# Probable proteasome subunit alpha type-5 (pup2), Schizosaccharomyces pombe

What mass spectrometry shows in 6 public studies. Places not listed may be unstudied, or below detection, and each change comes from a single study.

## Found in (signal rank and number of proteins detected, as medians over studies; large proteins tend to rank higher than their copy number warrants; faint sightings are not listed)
  cultured cells [rank 510 of 1800 (4 studies, 340 to 650)]

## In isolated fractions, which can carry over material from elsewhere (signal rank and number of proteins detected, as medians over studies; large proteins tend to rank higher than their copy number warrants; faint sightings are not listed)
  cultured cells, culture medium [rank 740 of 2800 (1 study)]

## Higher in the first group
  Schizosaccharomyces pombe whole-cell lysates; phosphate-free medium for 8 h vs before starvation: 1.4-fold
  Schizosaccharomyces pombe whole-cell lysates; phosphate-free medium for 12 h vs before starvation: 1.4-fold
  Schizosaccharomyces pombe whole-cell lysates; phosphate-free medium for 24 h vs before starvation: 1.4-fold